== Glyceraldehyde-3-phosphate dehydrogenase (gapdh), Danio rerio ==

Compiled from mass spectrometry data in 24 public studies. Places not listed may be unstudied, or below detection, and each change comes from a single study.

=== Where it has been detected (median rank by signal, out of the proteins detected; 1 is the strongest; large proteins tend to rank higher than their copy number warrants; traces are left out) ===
atrium | no. 7 of 5300 (1 study)
ventricle | no. 8 of 5000 (1 study)
heart atrium | no. 7 of 830 (1 study)
gastrointestinal tract | no. 12 of 1700 (1 study)
liver | no. 16 of 3000 (2 studies, 9 to 24)
embryo | no. 34 of 3800 (3 studies, 28 to 58)
heart | no. 28 of 1200 (1 study)
larva | no. 32 of 1300 (3 studies, 7 to 89)
endothelial cells | no. 46 of 2000 (1 study)
heart ventricle | no. 24 of 440 (1 study)
testis | no. 49 of 1100 (1 study)
larval trunk | no. 130 of 5700 (1 study)
gut | no. 69 of 480 (1 study)
sperm | no. 380 of 4700 (1 study)
brain | no. 190 of 800 (1 study)
eye | no. 450 of 1700 (2 studies, 230 to 670)
PAC2 cells | no. 930 of 6400 (1 study)
retina | no. 430 of 1300 (1 study)

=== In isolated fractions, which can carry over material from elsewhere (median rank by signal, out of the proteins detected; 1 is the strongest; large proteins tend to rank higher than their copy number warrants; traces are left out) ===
skeletal muscle, mitochondria | no. 35 of 1100 (1 study)
lens, cortex | no. 57 of 1600 (1 study)
lens, nucleus | no. 82 of 1500 (1 study)
heart ventricle, decellularized extracellular matrix | no. 48 of 360 (1 study)
heart ventricle, half-decellularized extracellular matrix | no. 49 of 370 (1 study)

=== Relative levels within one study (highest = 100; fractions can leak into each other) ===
fractions of heart ventricle: whole 100, decellularized extracellular matrix 56, half-decellularized extracellular matrix 46

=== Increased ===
bbs1 knockout vs wild type — whole eyes of adult zebrafish — 3.1x (n=4)

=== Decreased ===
day 14 (stationary phase) vs day 8 (exponential phase) — zebrafish PAC2 embryonic cell line cultured cells — 4.2x (n=4)
day 28 (late stationary phase) vs day 4 (early exponential phase) — zebrafish PAC2 embryonic cell line cultured cells — 5.5x (n=3)
day 18 (early stationary phase) vs day 7 (mid-exponential phase) — zebrafish PAC2 embryonic cell line cultured cells — 2.4x (n=3)